Sus scrofa DAZAP1 (DAZ associated protein 1) [A0A286ZID6]

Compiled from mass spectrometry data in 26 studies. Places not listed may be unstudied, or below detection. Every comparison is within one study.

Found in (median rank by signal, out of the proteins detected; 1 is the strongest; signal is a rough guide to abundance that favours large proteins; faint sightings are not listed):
  duodenum [rank 420 of 3500 (1 study)]
  jejunum [rank 580 of 3500 (1 study)]
  pancreatic ductal organoids [rank 1100 of 8300 (1 study)]
  peripheral blood mononuclear cells [rank 670 of 2800 (1 study)]
  lung [rank 840 of 4200 (2 studies, 820 to 850)]
  ileum [rank 770 of 3300 (1 study)]
  IPEC-J2 cells (Sus scrofa with Salmonella enterica) [rank 620 of 2100 (1 study)]
  jejunum (Sus scrofa domesticus with Porcine epidemic diarrhea virus) [rank 490 of 1300 (1 study)]
  lung [rank 1000 of 4600 (1 study)]
  jejunum [rank 570 of 1300 (1 study)]
  liver [rank 1200 of 5600 (1 study)]
  IPEC-J2 cells [rank 730 of 2000 (1 study)]
  pancreas [rank 1400 of 6500 (2 studies, 1100 to 1800)]
  airway leukocytes [rank 970 of 2400 (1 study)]
  granulosa cells [rank 1200 of 3700 (2 studies, 920 to 1600)]
  breast [rank 1000 of 2200 (1 study)]
  proximal colon [rank 1300 of 3500 (1 study)]
  lung lower lobe [rank 1300 of 3200 (1 study)]
  sperm [rank 930 of 1700 (1 study)]
  right ventricle [rank 1600 of 5000 (1 study)]
  right atrium [rank 1700 of 5200 (1 study)]
  lung upper lobe [rank 1300 of 2900 (1 study)]
  artery [rank 1200 of 2100 (1 study)]
  sperm [rank 1100 of 1800 (1 study)]
  left atrium [rank 2000 of 5200 (1 study)]
  heart left ventricle [rank 1700 of 3500 (1 study)]
  left ventricle [rank 2000 of 5000 (1 study)]
  longissimus dorsi muscle [rank 2100 of 5100 (1 study)]
  skeletal muscle [rank 1800 of 3000 (1 study)]
  cerebral cortex [rank 2400 of 4600 (1 study)]
  endometrium [rank 3100 of 5100 (1 study)]
  anterior pituitary cells [rank 3800 of 6400 (1 study)]
  pituitary gland [rank 3800 of 6400 (1 study)]

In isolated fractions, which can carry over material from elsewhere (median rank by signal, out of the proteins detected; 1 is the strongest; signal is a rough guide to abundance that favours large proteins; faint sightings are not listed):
  small intestine, decellularized extracellular matrix [rank 160 of 730 (1 study)]